met8 (Siroheme biosynthesis protein met8), Schizosaccharomyces pombe

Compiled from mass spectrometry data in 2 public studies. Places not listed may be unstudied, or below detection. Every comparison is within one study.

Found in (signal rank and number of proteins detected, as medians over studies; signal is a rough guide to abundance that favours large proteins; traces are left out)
cultured cells [no. 2200 of 3600 (1 study)]

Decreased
phosphate-free medium for 12 h vs before starvation [Schizosaccharomyces pombe whole-cell lysates]: 1.4x
phosphate-free medium for 24 h vs before starvation [Schizosaccharomyces pombe whole-cell lysates]: 1.3x